Low-temperature-induced 65 kDa protein (LTI65), Arabidopsis thaliana

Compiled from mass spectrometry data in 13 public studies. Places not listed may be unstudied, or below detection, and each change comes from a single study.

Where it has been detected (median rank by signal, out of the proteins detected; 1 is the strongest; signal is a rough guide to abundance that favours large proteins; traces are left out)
- seed  #220 of 4400 (2 studies, 150 to 300)
- dry seed  #190 of 2800 (1 study)
- leaf epidermis  #1100 of 3700 (1 study)
- seedling  #1400 of 4400 (6 studies, 110 to 3600)
- leaf epidermis (Arabidopsis thaliana with Fusarium graminearum)  #2300 of 3600 (1 study)

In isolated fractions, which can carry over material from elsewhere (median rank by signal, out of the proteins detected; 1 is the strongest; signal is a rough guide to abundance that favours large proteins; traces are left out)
- germinating seed, heat-stable proteome  #27 of 490 (1 study)
- seed, heat-stable proteome  #21 of 250 (1 study)
- seed, polysomes  #110 of 5300 (1 study)
- seed, monosomes  #220 of 6300 (1 study)

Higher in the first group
- seeds of Arabidopsis thaliana accession Cvi-0 vs seeds of Arabidopsis thaliana accession Col-0 | Cvi-0 vs Col-0, imbibed seeds, monosomal fraction | 14x (n=3)
- seeds of Arabidopsis thaliana accession Cvi-0 vs seeds of Arabidopsis thaliana accession Col-0 | Cvi-0 vs Col-0, imbibed seeds, polysomal fraction | 12x (n=3)
- Arabidopsis thaliana plants | carbon starvation vs control with carbon, in atg8 nine-gene mutant | quantified only in atg8 carbon starvation (n=4)

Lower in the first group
- dry seeds of Arabidopsis thaliana | YFP-AFP2 overexpression vs dwa1 dwa2 double mutant, both in dwa1 dwa2 background | 3.8x (n=3)
- seeds of Arabidopsis thaliana accession Col-0 | imbibed (48 h) vs after-ripened seeds, monosomal fraction | 7.5x (n=3)
- seeds of Arabidopsis thaliana accession Col-0 | imbibed (48 h) vs freshly harvested seeds, polysomal fraction | 15x (n=3)
- 8-day-old dark-grown seedlings of Arabidopsis thaliana | lon1-1 mutant vs wild type Col-0 | 1.7x (n=3)